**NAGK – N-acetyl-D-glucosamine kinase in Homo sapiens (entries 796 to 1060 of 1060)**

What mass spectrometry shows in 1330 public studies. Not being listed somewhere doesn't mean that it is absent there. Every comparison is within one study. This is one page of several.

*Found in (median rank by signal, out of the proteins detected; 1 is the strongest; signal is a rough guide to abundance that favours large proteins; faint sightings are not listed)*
- MAST109 cells	rank 4200 of 8700 (1 study)
- SIG-M5 cells	rank 3400 of 5800 (1 study)
- RC-K8 cells	rank 4000 of 7800 (1 study)
- BE(2)-C cells	rank 3900 of 7400 (1 study)
- HEK293T cells (Homo sapiens with Severe acute respiratory syndrome coronavirus 2)	rank 3300 of 5200 (1 study)
- A2780 cells	rank 4100 of 7600 (2 studies, 3800 to 4300)
- MM6 cells	rank 3800 of 5900 (1 study)
- THP-1 macrophages (Homo sapiens with Vaccinia virus)	rank 4200 of 7200 (1 study)
- proximal tubular epithelial cells	rank 4000 of 6400 (1 study)
- OCI-AML2 cells	rank 3900 of 6100 (1 study)
- KCNR cells	rank 5000 of 8700 (1 study)
- D283 Med cells	rank 5400 of 9600 (1 study)

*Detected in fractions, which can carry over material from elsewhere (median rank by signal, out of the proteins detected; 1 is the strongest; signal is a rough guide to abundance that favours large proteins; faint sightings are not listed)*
- foreskin fibroblasts, cytoplasm	rank 250 of 5900 (1 study)
- IMR-90 cells, soluble fraction	rank 290 of 7100 (1 study)
- salivary pellicle, 3-min pellicle	rank 79 of 350 (1 study)
- neutrophils, cytosol	rank 210 of 1500 (1 study)
- salivary pellicle, pellicle	rank 110 of 450 (1 study)
- retina, lysis buffer extract	rank 380 of 4400 (1 study)
- retina, RIPA buffer extract	rank 380 of 4600 (1 study)
- engineered vascular tissue, ECM-enriched extract (guanidine)	rank 580 of 7800 (1 study)
- monocyte-derived macrophages, culture medium	rank 210 of 930 (1 study)
- virions (Human betaherpesvirus 5 with Homo sapiens)	rank 380 of 2800 (1 study)
- engineered vascular tissue, soluble extract	rank 680 of 8100 (1 study)
- breast adipose tissue, extracellular vesicles	rank 360 of 2300 (1 study)
- fibroblasts, cytosol (Homo sapiens with Murine respirovirus)	rank 620 of 5900 (1 study)
- fibroblasts, cytosol	rank 640 of 6100 (1 study)
- bronchoalveolar lavage fluid, depleted of abundant proteins	rank 380 of 1700 (1 study)
- saliva, extracellular vesicles	rank 320 of 1100 (1 study)
- angular gyrus, sarkosyl-insoluble fraction	rank 600 of 4000 (1 study)
- JEG-3 cells, extracellular vesicles (Homo sapiens with Zika virus)	rank 410 of 1600 (1 study)
- HUVEC, culture medium	rank 570 of 3100 (1 study)
- vascular smooth muscle cells, extracellular vesicles	rank 640 of 3900 (1 study)
- naive pluripotent stem cells, chromatin	rank 810 of 5600 (1 study)
- bronchial epithelial cells, mucus	rank 680 of 4000 (1 study)
- amniotic fluid, extracellular vesicles	rank 700 of 4100 (2 studies)
- MDA-MB-231 cells, cytosol	rank 720 of 4200 (1 study)
- nasal epithelial cells, mucus	rank 700 of 4000 (1 study)
- lung, soluble fraction	rank 540 of 2300 (1 study)
- spinal cord, synaptoneurosomes	rank 850 of 5500 (1 study)
- SW480 cells, culture medium	rank 820 of 5100 (1 study)
- iPSC-derived cortical neurons, insoluble fraction	rank 680 of 3200 (1 study)
- JEG-3 cells, extracellular vesicles	rank 490 of 1600 (1 study)
- MCF7 cells, extracellular vesicles	rank 650 of 2600 (1 study)
- fetal cortex cerebroids, insoluble extracellular matrix fraction	rank 670 of 2500 (1 study)
- IMR-90 cells, insoluble fraction	rank 1200 of 7300 (1 study)
- Jurkat cells, extracellular vesicles	rank 900 of 4100 (2 studies, 560 to 1200)
- ascites, extracellular vesicles	rank 790 of 2900 (1 study)
- fetal cortex cerebroids, cellular CHAPS-soluble fraction	rank 770 of 2700 (1 study)
- colorectal cancer organoids, culture medium	rank 900 of 3700 (1 study)
- HEK293F cells, cytosol	rank 820 of 2900 (1 study)
- MDA-MB-231 cells, culture medium	rank 850 of 3000 (1 study)
- iPSC-derived astrocytes, extracellular vesicles	rank 1000 of 3600 (1 study)
- A549 cells, late endosomes (Homo sapiens with Influenza A virus)	rank 1600 of 7200 (1 study)
- LS1034 cells, culture medium	rank 1400 of 5700 (1 study)
- brain white matter, myelin	rank 1400 of 4600 (1 study)
- A549 cells, early endosomes (Homo sapiens with Influenza A virus)	rank 2200 of 7400 (1 study)

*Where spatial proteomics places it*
- cytosol	U2OS cells, Flp-In 293 cells, HFFF2 cells, HEK293 cells, SGBS adipocytes, iNeurons, iPSC-CMs, CFBE41o- cells, A549 cells
- cytoplasm	MRC-5 cells, fibroblasts, liver

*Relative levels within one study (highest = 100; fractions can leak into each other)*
- pleura cancer cell lines 100, breast cancer cell lines 51, central nervous system cancer cell lines 49, skin cancer cell lines 43, down to bone cancer cell lines 20
- HCC1419 cells 100, HCC1143 cells 91, BT-20 cells 84, MCF7 cells 75, down to CAL-51 cells 36
- SUM185PE cells 100, HCC2157 cells 60, HCC1599 cells 41, MDA-MB-468 cells 41, down to MDA-MB-231 cells 32
- SUM185PE cells 100, HCC2157 cells 66, HCC1599 cells 57, MDA-MB-453 cells 48, down to MDA-MB-231 cells 34
- Kupffer cells 100, hepatic stellate cells 29, liver sinusoidal endothelial cells 27, hepatocytes 3
- foreskin fibroblasts 100, embryoid bodies 30, induced pluripotent stem cells 30
- foreskin fibroblasts 100, embryoid bodies 49, embryonic stem cells 46
- foreskin fibroblasts 100, embryoid bodies 86, embryonic stem cells 54
- ECRF24 cells 100, A-498 cells 72, Caki-2 cells 48, ACHN cells 47, down to Caki-1 cells 34
- BT-20 cells 100, MCF7 cells 77, MDA-MB-415 cells 73, HCC1937 cells 21, down to T47D cells 17
- SD-1 cells 100, OCI-AML5 cells 53, KG-1 cells 36, Kasumi-1 cells 33, down to MV4-11 cells 6
- SK-MEL-3 cells 100, G-361 cells 58, RPMI-7951 cells 49, SH-4 cells 47, down to A375 cells 25
- COG-LL-355h cells 100, Kasumi-10 cells 83, COG-LL-394h cells 75, COG-LL-356h cells 73, down to PF-382 cells 21
- COG-LL-355h cells 100, TALL-104 cells 67, A3 cells 51, REH cells 51, down to HAL-01 cells 33
- COR-L24 cells 100, TT cells 51, SU.86.86 cells 36, KYSE-270 cells 13
- foreskin fibroblasts 100, 2102Ep cells 37, embryonic stem cells 17
- HUVEC 100, iPSC-derived endothelial cells 64, induced pluripotent stem cells 12
- SK-N-AS cells 100, Jurkat cells 96, CAL-33 cells 63, HEK293T cells 37
- RPE1 cells 100, U2OS cells 84, HEK293T cells 30, HCT116 cells 25
- SNU-387 cells 100, HLE cells 84, HLF cells 83, Huh7 cells 67, down to HepG2 cells 23
- HPAC cells 100, AsPC-1 cells 63, SW1990 cells 57, Panc 10.05 cells 47, down to PANC-1 cells 29
- SNU-387 cells 100, HLE cells 86, HLF cells 84, Huh7 cells 69, down to HepG2 cells 24
- NCI-H1975 cells culture medium 100, NCI-H23 cells culture medium 71, NCI-H1437 cells culture medium 23
- pancreatic stellate cells 100, PANC-1 and stellate cell co-culture 48, PANC-1 cells 39
- KURAMOCHI cells 100, SK-OV-3 cells 95, NIH:OVCAR-3 cells 60, JHOC-5 cells 50, down to A2780 cells 10
- gastric tumor tissue immune cells 100, gastric tumor stroma 62, gastric tumor tissue 44
- fractions of neural stem cells: cytosol 100, whole 80, nucleus 30
- MOLM-16 cells 100, NOMO-1 cells 39, K562 cells 38
- BT-549 cells 100, MDA-MB-231 cells 72, MCF10A cells 34

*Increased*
- human A549 lung carcinoma cells (lysate) | actinomycin D + nutlin-3a vs untreated | 1.6× (n=3)
- ascending colon biopsies from pediatric patients | Crohn's disease affected area vs control | 2.4× (n=32)
- chromatin fraction of human BLaER1 cells | 24 h after induction vs uninduced, both DMSO vehicle | 1.8× (n=3)
- large extracellular vesicles isolated from blood plasma of healthy adults | 7 days storage vs immediate processing, citrate tube | 5.7× (n=3)
- surgically resected breast tissue from patients with triple-negative breast cancer | triple-negative breast tumor vs matched adjacent non-tumor tissue | 1.8× (n=9)
- human BT-549 breast cancer cells vs human MCF-10A breast epithelial cells | BT-549 triple-negative breast cancer cells vs non-tumorigenic MCF-10A cells | 3× (n=9)
- human Calu-3 cells | SARS-CoV-2 infection (24 h) vs mock | 1.7× (n=3)
- engineered cardiac microtissues from human embryonic stem cell-derived cardiomyocytes and fibroblasts | hESC-macrophage engraftment vs no macrophages, day 3 | 2.5× (n=7)
- engineered cardiac microtissues from human embryonic stem cell-derived cardiomyocytes and fibroblasts | hESC-macrophage engraftment vs no macrophages, day 14 | 1.5× (n=9)
- human cerebral organoids derived from stem cells | day 25 vs day 0 of differentiation | 1.3× (n=4)
- human cerebral organoids derived from stem cells | day 43 vs day 0 of differentiation | 1.6× (n=4)
- human cerebral organoids derived from stem cells | day 70 vs day 0 of differentiation | 2.3× (n=4)
- human cerebral organoids derived from stem cells | day 120 vs day 0 of differentiation | 2.8× (n=4)
- cortical neurons differentiated from human induced pluripotent stem cells vs neural progenitor cells differentiated from human induced pluripotent stem cells | neurons vs neural progenitor cells | 2.2× (n=6)
- 10-week cortical organoids differentiated from human induced pluripotent stem cells vs human induced pluripotent stem cells (UCLiOO017-A-1 line) | cortical organoids (IDMA medium) vs undifferentiated iPSCs | 2.6× (n=3)
- 10-week cortical organoids differentiated from human induced pluripotent stem cells vs human induced pluripotent stem cells (UCLiOO017-A-1 line) | cortical organoids (BrainPhys medium) vs undifferentiated iPSCs | 3× (n=3)
- human Daoy medulloblastoma cells | LIN28B siRNA vs non-targeting control siRNA | 1.5× (n=3)
- human neocortex-derived neuroepithelial stem cell cultures | 120 days of differentiation vs undifferentiated stem cells | 1.6× (n=2)
- embryoid bodies differentiated from human HS980 embryonic stem cells vs human HS980 embryonic stem cells | embryoid body differentiation vs undifferentiated stem cells | 1.6× (n=3)
- human EW-7 Ewing sarcoma cells with doxycycline-inducible EWSR1-FLI1 shRNA | doxycycline-induced EWSR1-FLI1 knockdown vs untreated | 1.5× (n=3)
- human GSC456 glioblastoma stem cells | YRDC knockdown vs control knockdown, both in high threonine medium | 1.4× (n=4)
- human HCT116 colorectal cancer cells | CSC-enriched spheroids in serum-free 3D culture vs adherent parental cells in serum-containing medium | 2.8× (n=3)
- human HEK293 cells | ATP5F1B knockout vs wild type | 1.6× (n=3)
- human HEK293T cells | OX40L overexpression vs wild type | quantified only in OX40L cells (n=4)
- human hematopoietic stem cells cultured ex vivo | day 11 vs day 7 of culture | 3.3× (n=4)
- human induced pluripotent stem cells undergoing hepatogenic differentiation | day 12 of hepatogenic differentiation vs day 0 undifferentiated | 1.6× (n=4)
- immature hepatocytes (day 16 of differentiation) derived from human embryonic stem cells | HNF4A DNA-binding domain deletion vs wild type, at day 16 | 1.8× (n=4)
- human HL-60 acute myeloid leukemia cells | venetoclax-azacitidine resistant subline vs parental | 4.4× (n=4)
- human HL-60 clone 15 cells | sodium butyrate (0.5 mM, 5 days) vs undifferentiated | 1.6× (n=4)
- human HT29 colorectal cancer cells | PHD2 and GSTP1 double knockout vs control | 1.5× (n=3)
- human hTERT RPE-1 retinal pigment epithelial cells | ionizing radiation-induced senescence vs proliferating cells | 1.5× (n=4)
- human Huh7.5 hepatoma cells transduced with lentivirus | dengue virus 2 infection vs mock, in empty-vector control cells | 2.1× (n=5)
- human imBMEP-A immortalized bone marrow erythroid progenitor cells | day 7 vs day 0 of differentiation | 5.4× (n=8)
- human hiPSC-derived Ngn2-induced neurons vs human hiPSCs | Ngn2-induced neurons (18 days) vs hiPSCs | 7.3× (n=2)
- human iPSC-derived NGN2-induced glutamatergic neurons | differentiation time point 10 vs time point 1 | 3.2× (n=2)
- H9 human embryonic stem cells differentiating into induced neurons by NGN2 induction | day 2 vs day 0 of neuronal differentiation | 2.3× (n=2)
- H9 human embryonic stem cells differentiating into induced neurons by NGN2 induction | day 4 vs day 0 of neuronal differentiation | 3.2× (n=2)
- H9 human embryonic stem cells differentiating into induced neurons by NGN2 induction | day 6 vs day 0 of neuronal differentiation | 2.6× (n=2)
- H9 human embryonic stem cells differentiating into induced neurons by NGN2 induction | day 8 vs day 0 of neuronal differentiation | 2.9× (n=2); this study has 2 more such comparisons
- human iPSC-derived NGN2-induced glial-free excitatory neurons (igNeurons) differentiated from iPSCs | 9 days of differentiation vs undifferentiated iPSCs | 7.9× (n=3)
- human iPSC-derived NGN2-induced glial-free excitatory neurons (igNeurons) differentiated from iPSCs | day 40 neurons vs undifferentiated iPSCs | 9.1× (n=3)
- human iPSC-derived cells carrying doxycycline-inducible NGN2, cultured feeder-free | day 7 of neuronal induction vs undifferentiated iPSCs | 3.6× (n=3)
- human iPSC-derived cells carrying doxycycline-inducible NGN2, cultured feeder-free | day 14 of neuronal induction vs undifferentiated iPSCs | 3.1× (n=3)
- intestinal biopsies (ileum or colon) from newly diagnosed, treatment-naive patients and healthy controls | Crohn's disease vs healthy control | 1.6× (n=67)
- human iPSC-derived cardiomyocytes | day 60 vs day 5 of maturation, wild type | 2.3× (n=3)
- human iPSC-derived cardiomyocytes | day 60 vs day 5 of maturation, cTnC D65A mutant | 1.7× (n=3)
- human iPSC-derived endothelial cells vs human induced pluripotent stem cells | iPSC-derived endothelial cells (day 21) vs undifferentiated iPSCs | 5.7× (n=3)
- human induced pluripotent stem cells differentiated into keratinocytes in culture | day 17 of differentiation vs day 0 | 5.4× (n=5)
- human KOLF2.1J iPSCs differentiated into neurons in culture | day 3 of neuronal differentiation vs undifferentiated iPSCs | 2.3× (n=5)
- human KOLF2.1J iPSCs differentiated into neurons in culture | day 7 of neuronal differentiation vs undifferentiated iPSCs | 2.4× (n=5)
- human KOLF2.1J iPSCs differentiated into neurons in culture | day 10 of neuronal differentiation vs undifferentiated iPSCs | 3.8× (n=5)
- human KOLF2.1J iPSCs differentiated into neurons in culture | day 14 of neuronal differentiation vs undifferentiated iPSCs | 4.7× (n=5); this study has 2 more such comparisons
- human NGN3-inducible iPSC-derived neurons (NGN3m line) differentiated in culture | day 3 vs day 0 of doxycycline-induced NGN3 differentiation | 3.1× (n=3)
- human NGN3-inducible iPSC-derived neurons (NGN3m line) differentiated in culture | day 5 vs day 0 of doxycycline-induced NGN3 differentiation | 3.3× (n=3)
- human Ff-I01 iPSCs differentiated into hepatocyte-like cells in 2D culture | day 4 of differentiation vs day 0 iPSCs | 1.8× (n=2)
- human K562 cells with SNORD91A gene inactivated | PMA vs untreated, in SNORD91A-inactivated cells | 1.6× (n=4)
- formalin-fixed paraffin-embedded kidney explant tissue from humans | diabetic kidney disease vs non-diseased kidney | 1.7× (n=5)
- kidney organoids differentiated from human induced pluripotent stem cells | day 34 vs day 22 of differentiation | 1.9× (n=3)
- formalin-fixed paraffin-embedded liver tissue from patients with hepatocellular carcinoma | lymphocyte-rich hepatocellular carcinoma vs adjacent normal tissue | 2.3× (n=13)
- RIPA-soluble protein fraction of human liver tissue | severe alcohol-related hepatitis vs healthy liver | 1.6× (n=11)
- human LUHMES cells differentiated towards neurons in culture | day 15 of differentiation vs day 0, wild type | 10× (n=3)
- airway cells laser-microdissected from human lung tissue sections | fibrotic honeycomb airways vs non-fibrotic control airways | 1.5× (n=6)
- human MCF10A cells | TGF-β1 (10 days) vs untreated | 2.7× (n=2)
- human MCF7 breast cancer cells | STARD7 shRNA knockdown vs control shRNA | 1.5× (n=3)
- human MCF7 breast cancer cells | long-term estrogen-deprived (LTED) cells in their own estrogen-free medium vs parental cells in normal medium | 1.5× (n=3)
- human MCF7 breast cancer cells | long-term estrogen deprivation vs parental regular medium | 1.6× (n=3)
- human MDA-MB-231 breast cancer cells | palbociclib (7 days) vs DMSO, in serum-containing medium | 1.4× (n=2)
- human MDA-MB-231 breast cancer cells | palbociclib (7 days) vs DMSO, serum-free medium for the last 24 h | 1.4× (n=3)
- human MDA-MB-231 breast cancer cells vs human MCF-10A breast epithelial cells | MDA-MB-231 triple-negative breast cancer cells vs non-tumorigenic MCF-10A cells | 2.1× (n=9)
- WHO grade I meningioma tumour tissue from patients | formalin-fixed paraffin-embedded vs fresh frozen preservation | 1.6× (n=8)
- extracellular vesicles secreted by human MOLM-14 acute myeloid leukemia cells | 100 nM crenolanib vs DMSO control | 1.4× (n=3)
- extracellular vesicles secreted by human MOLM-14 acute myeloid leukemia cells | 10 nM crenolanib plus 50 nM HPI-1 vs DMSO control | 1.4× (n=3)
- human pancreatic ductal adenocarcinoma cells | JWJ-01-306 (5 days) vs DMSO | 1.9× (n=3)
- human PC-3 prostate cancer cells | long-term zinc treatment vs untreated | 1.8× (n=3)
- human PC3 prostate cancer cells vs human RWPE-1 benign prostate epithelial cells | PC3 prostate cancer cells vs benign RWPE-1 cells, both in MEM | 2.4× (n=3)
- human RC-K8 lymphoma cell clones | ZNF217 knockout vs wild type | 1.3× (n=4)
- human RD embryonal rhabdomyosarcoma cells | STAU1 knockdown vs control | 1.8× (n=3)
- human ReNcell neural stem cells differentiated into neurons | day 3 vs day 0 of neuronal induction, 2D culture | 1.7× (n=2)
- human ReNcell neural stem cells differentiated into neurons | day 8 vs day 0 of neuronal induction, 2D culture | 2.6× (n=2)
- human ReNcell neural stem cells differentiated into neurons | day 18 vs day 0 of neuronal induction, 2D culture | 3× (n=2)
- human ReNcell neural stem cells differentiated into neurons | day 3 vs day 0 of neuronal induction, 3D culture | 1.6× (n=2); this study has 2 more such comparisons
- human RPTEC/TERT1 renal proximal tubular epithelial cells | FLCN knockout vs FLCN wild-type | 1.6× (n=3)
- in vitro differentiated human SGBS adipocytes | 10 µM TBBPA vs DMSO (8 days) | 1.7× (n=4)
- human SH-SY5Y neuroblastoma cells | differentiated vs undifferentiated, wild type | 1.8× (n=3)
- human SH-SY5Y neuroblastoma cells | FT671 vs DMSO, undifferentiated | 1.6× (n=3)
- human SUM159 breast cancer cells | MZ1-resistant vs parental | 2.1× (n=4)
- laser-microdissected grey matter of temporal cortex from human post-mortem brain | semantic dementia vs non-demented controls | 1.6× (n=22)
- PMA-differentiated human THP-1 macrophages vs human THP-1 cells | PMA-differentiated M0 macrophages vs undifferentiated THP-1 monocytes | 2.3× (n=3)
- tumour interstitial fluid from human skin tumour biopsies | squamous cell carcinoma vs basal cell carcinoma | 1.8× (n=7)
- human U1 promonocytic cells latently infected with HIV-1 | prostratin vs untreated | 1.4× (n=3)
- human U937 promonocytic cells | DON vs untreated | 1.3× (n=3)
- human U937 promonocytic cells | DON plus prostratin vs untreated | 1.4× (n=3)

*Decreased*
- human A1847 ovarian cancer cells | thalidomide-degrader-resistant vs parental | 2.2× (n=4)
- primary human brain astrocytes cultured from healthy cortical tissue | SARS-CoV-2 infection vs mock | 1.4× (n=3)
- primary human brain astrocytes cultured from healthy cortical tissue | HIV-1 and SARS-CoV-2 co-infection vs mock | 1.9× (n=3)
- primary B cells isolated from human peripheral blood and cultured | EBV infection (2 days) vs uninfected | 1.5× (n=3)
- primary B cells isolated from human peripheral blood and cultured | EBV infection (4 days) vs uninfected | 2.1× (n=3)
- primary B cells isolated from human peripheral blood and cultured | EBV infection (7 days) vs uninfected | 2.3× (n=3)
- primary B cells isolated from human peripheral blood and cultured | EBV infection (14 days) vs uninfected | 2.2× (n=3)
- primary B cells isolated from human peripheral blood and cultured | EBV infection (28 days) vs uninfected | 1.9× (n=3)
- human bone marrow-derived mesenchymal stromal cells expanded in culture | adipogenic differentiation (14 days) vs undifferentiated | 2.6× (n=5)
- human C3A hepatocellular carcinoma cells | 3D culture vs 2D culture | 2.1× (n=3)
- primary chronic lymphocytic leukemia B cells from peripheral blood of patients, cultured ex vivo | 96 h after BCR stimulation vs before stimulation | 1.9× (n=6)
- adipocytes differentiated in culture from stromal vascular fraction cells of human subcutaneous adipose tissue | rosiglitazone vs solvent control | 1.6× (n=7)
- esophageal biopsies from people | active eosinophilic esophagitis vs controls without active disease | 2.2× (n=15)
- esophageal biopsies from humans | Barrett's esophagus vs normal esophagus | 4.1× (n=5)
- esophageal epithelial biopsies from adults | eosinophilic esophagitis vs healthy control | 1.9× (n=10)
- microdissected parenchymal regions of pancreas from pancreatic ductal adenocarcinoma patients | neoplastic parenchyma vs histologically healthy acinar parenchyma | 2× (n=9)
- human HCT116 colon cancer cells | 20 µM berberine vs DMSO control | 2.4× (n=3, technical repeats)
- human HCT116 cells | indisulam (24 h) vs DMSO | 1.6× (n=6)
- human HEK293 cells grown on glucose medium | Orf9b expression vs mock, in TOM70 knockdown cells | quantified only in TOM70 KD mock (n=4)
- human induced pluripotent stem cells 201B7 vs human dermal fibroblasts HDF1388 in culture | iPSC 201B7 vs parental dermal fibroblasts | 3.9× (n=3)
- human Ff-I01 iPSCs differentiated into hepatocyte-like cells in 2D culture | day 17 of differentiation vs day 0 iPSCs | 2.2× (n=2)
- human K029A melanoma cells | chronic BRAF-inhibitor resistant vs parental, both DMSO-treated | 1.9× (n=3)
- human K562 chronic myeloid leukemia cells and their imatinib-resistant derivative ImR | imatinib-resistant ImR vs parental K562, both drug-free | 1.4× (n=4)
- laser-microdissected cells from FFPE lymph node tissue of a patient with composite lymphoma | classical Hodgkin lymphoma cells vs small lymphocytic lymphoma cells | 2.2× (n=4, technical repeats)
- human MCF7 breast cancer cells | tamoxifen-resistant (TAMR) vs parental, both serum-starved and unstimulated | 1.8× (n=3)
- human PSN1 pancreatic cancer cells | JNJ-64619178 plus indisulam (96 h) vs DMSO | 1.7× (n=8)
- human RPE1 cells arrested in G1 with palbociclib | enlarged cells vs contact-inhibited cells, both in palbociclib for 6 days | 1.3× (n=3)
- formalin-fixed paraffin-embedded soft tissue sarcoma tumours from patients | leiomyosarcoma vs undifferentiated pleomorphic sarcoma | 1.9× (n=10)
- formalin-fixed paraffin-embedded soft tissue sarcoma tumours from patients | synovial sarcoma vs undifferentiated pleomorphic sarcoma | 2.2× (n=8)
- human TIG-3 diploid fibroblast lines | c-Myc transformation vs hTERT/SV40 immortalized cells | 2.6× (n=3)
- human TIG-3 diploid fibroblast lines | H-RAS G12V transformation vs hTERT/SV40 immortalized cells | 2.3× (n=3)
- extracellular vesicles from human U266 multiple myeloma cells vs extracellular vesicles from human MM.1s multiple myeloma cells | U266 EVs vs MM.1s EVs | 1.9× (n=3)
- human U-2 OS osteosarcoma cells | CPSF6 knockdown vs non-silencing control, both at 37 °C | 1.8× (n=4)
- human U-2 OS osteosarcoma cells | CPSF6 knockdown vs non-silencing control, both at 39 °C | 1.8× (n=4)
- human U-2 OS osteosarcoma cells | 32 °C vs 37 °C in non-silencing control cells | 1.6× (n=4)

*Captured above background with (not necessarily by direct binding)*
- anti-FLAG pull-downs from human 293 cells transfected with FLAG-AK2 vs anti-FLAG pull-downs from human 293 cells transfected with empty vector | FLAG-AK2 pull-down vs empty vector pull-down, both SDA crosslinked in cells | 2.5× (n=3)
- anti-FLAG pull-downs from human HEK293T cells co-expressing FICD and PLD3 | FICD-FLAG pull-down vs untagged FICD control | 2.3× (n=3)
- streptavidin pull-downs from patient-derived glioblastoma culture U3047MG | endocytosed biotinylated capture vs control capture, hypoxia | 5.6× (n=3)
- streptavidin pull-downs from patient-derived glioblastoma culture U3017MG | surface-biotinylated capture vs control capture, hypoxia | quantified only in Surface hypoxia (n=3)
- streptavidin pull-downs from patient-derived glioblastoma culture U3017MG | endocytosed biotinylated capture vs control capture, hypoxia | quantified only in Endocytosed hypoxia (n=3)
- streptavidin pull-downs from human U87MG glioma cells | surface-biotinylated capture vs control capture, normoxia | 6.6× (n=3)
- streptavidin pull-downs from human U87MG glioma cells | surface-biotinylated capture vs control capture, hypoxia | 6.1× (n=3)

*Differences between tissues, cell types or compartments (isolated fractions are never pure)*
- Homo sapiens | embryonal carcinoma cells vs foreskin fibroblasts | 2.6× lower (n=3)
- Homo sapiens A549 cells | late vs early endosomes, infected without amphotericin B | 1.6× higher (n=3)
- Homo sapiens | blood outgrowth endothelial cells vs umbilical vein endothelial cells, both untreated | 1.5× higher (n=3)
- archival FFPE triple-negative breast cancer tissue, laser-microdissected cellular neighborhoods | immune-enriched vs tumor-enriched cellular neighborhood | 2.7× higher (n=4)
- Homo sapiens culture medium | CAF secretome vs colorectal cancer cell secretome | 1.5× higher (n=9)
- Homo sapiens | cancer-associated fibroblasts vs cancer cell lines | 2.9× higher (n=3)
- Homo sapiens CD4+ T cells | nucleus vs cytosol, resting cells | 3.8× lower (n=3)
- Homo sapiens CD4+ T cells | membrane/organelle fraction vs cytosol, resting cells | 3.3× lower (n=3)
- Homo sapiens | CD8+ T cells vs B cells | 1.8× lower (n=4)
- cortical brain tissue of healthy adult humans | isolated cerebral vessels vs bulk cortical tissue | 4.6× lower (n=4)
- Homo sapiens | embryonic stem cells vs foreskin fibroblasts | 5.7× lower (n=3)
- Homo sapiens | fibroblasts vs embryonic stem cells | 1.6× higher (n=3)
- laser-capture microdissected formalin-fixed lung tissue from humans | fibroblastic foci vs IPF alveoli | 1.9× lower (n=12)
- Homo sapiens | fibroblasts vs iPSCs | 3.3× higher (n=3)
- Homo sapiens | foreskin fibroblasts vs H9 embryonic stem cells | 2.1× higher (n=3)
- Homo sapiens | foreskin fibroblasts vs HS980 embryonic stem cells | 1.9× higher (n=3)
- Homo sapiens foreskin fibroblasts | nuclear vs cytoplasmic fraction, mock-infected | 5.6× lower (n=3)
- Homo sapiens | HCT116 vs HCT15 cells, both with BSA vehicle | 1.6× lower (n=6)
- Homo sapiens | hepatic stellate cells vs hepatocytes | 7.1× higher (n=3)
- Homo sapiens | HepG2 cells vs PH5CH hepatocytes | 1.7× lower (n=3)
- Homo sapiens | HLE cells vs PH5CH hepatocytes | 2.1× higher (n=3)
- Homo sapiens | Huh-7 Lunet hepatoma cells vs HEK293 cells | 2× higher (n=4)
- Homo sapiens | HUVECs vs iPSCs | 7.3× higher (n=3)
- Homo sapiens | hiPS cells vs HEK293 cells, both carrying inducible KRAB-dCas9 | 3.5× higher (n=3)
- Homo sapiens iPSC-derived cortical neurons | neurites vs somata, wild-type ZNF804A | 1.6× higher (n=5)
- Homo sapiens | KURAMOCHI vs OVSAHO cells | 2.3× higher (n=6)
- Homo sapiens | KURAMOCHI vs NIHOVCAR3 cells | 1.6× higher (n=6)
- Homo sapiens | KURAMOCHI vs CAOV3 cells | 2× higher (n=6)
- Homo sapiens | liver sinusoidal endothelial cells vs hepatocytes | 6.7× higher (n=3)
- Homo sapiens | MCF-7 vs HEK293 cells | 2× higher (n=3)
- extracellular vesicles from human MDA-MB-231 breast cancer cells | MoVes vs small EVs | 1.5× lower (n=3)
- Homo sapiens | monocytes vs CD8+ T cells | 4.5× higher (n=4)
- serum-free conditioned medium of human MRC5 lung fibroblasts | extracellular vesicle fraction vs soluble factor fraction | 2.6× higher (n=5)
- human neural stem cells | nucleus vs whole cell input | 2.4× lower (n=4)
- human neural stem cells | nucleus vs cytosol | 3.1× lower (n=4)
- Homo sapiens | ductal organoids vs exocrine tissue | 6.5× lower (n=2)
- Homo sapiens | islets vs exocrine tissue, non-pregnant | 1.7× lower (n=6)
- Homo sapiens | stroma vs tumor epithelium | 2.4× higher (n=15)
- Homo sapiens | skull vs vertebra | 1.6× lower (n=15)
- Homo sapiens | fibroblast-like synoviocytes vs mesenchymal stromal cells | 1.6× lower (n=5)
- Homo sapiens trophectoderm stem cells | extracellular vesicles vs whole cell lysate | 1.5× higher (n=6)

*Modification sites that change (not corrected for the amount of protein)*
- S76 phosphorylation (Q9UJ70): FACS-sorted erythroid cells from in vitro differentiation of human CD34+ hematopoietic stem and progenitor cells | orthochromatic stage vs polychromatophilic stage | 3.2× higher (n=4)
- S76 phosphorylation (Q9UJ70): differentiated human SGBS adipocytes at day 12 | 2 µM rosiglitazone vs solvent control | 1.6× lower (n=4)
- S76 phosphorylation (Q9UJ70): human pluripotent stem cells differentiating into cerebral organoids | 8 days vs 0 min of differentiation | 1.4× higher (n=4)